Title: Drosophila melanogaster MICOS complex subunit Mic60 (Mitofilin)

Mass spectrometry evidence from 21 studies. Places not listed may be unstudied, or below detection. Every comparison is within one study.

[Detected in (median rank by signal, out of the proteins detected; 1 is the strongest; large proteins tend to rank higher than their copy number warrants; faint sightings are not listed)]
  flight muscle [#88 of 2200 (1 study)]
  head [#170 of 4600 (4 studies, 84 to 380)]
  whole body [#300 of 4300 (2 studies, 250 to 340)]
  testis [#420 of 5700 (1 study)]
  prepupa [#540 of 6900 (1 study)]
  larva [#650 of 5100 (2 studies, 490 to 800)]
  embryo [#380 of 1600 (1 study)]
  midgut [#500 of 1400 (3 studies, 280 to 530)]
  trachea [#370 of 700 (1 study)]
  S2R+ cells [#2200 of 4200 (1 study)]

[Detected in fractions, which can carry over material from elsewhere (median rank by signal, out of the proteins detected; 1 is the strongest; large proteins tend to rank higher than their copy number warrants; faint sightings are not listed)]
  Kc167 cells, nucleus [#57 of 3600 (1 study)]
  brain, mitochondria [#130 of 2000 (1 study)]
  embryo, nucleus [#260 of 3600 (1 study)]
  L2-4 cells, final pellet [#460 of 3300 (1 study)]
  S2 cells, lipid droplets [#530 of 4100 (1 study)]
  L2-4 cells, membranes [#580 of 3900 (1 study)]
  L2-4 cells, soluble nuclear extract [#960 of 3800 (1 study)]

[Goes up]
  dissected guts of adult male Drosophila melanogaster; P. entomophila infection (6 h) vs uninfected: 1.5× (n=5)
  dissected guts of adult male Drosophila melanogaster; P. entomophila infection (16 h) vs uninfected: 1.6× (n=5)
  dissected guts of adult female Drosophila melanogaster; P. entomophila infection (16 h) vs uninfected: 2.1× (n=5)

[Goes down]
  indirect flight muscles of adult Drosophila melanogaster; salm knockdown vs wild type: 2.4× (n=2)

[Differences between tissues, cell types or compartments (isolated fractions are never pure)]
  Drosophila melanogaster; jump muscle vs flight muscle: 8.5× lower (n=2)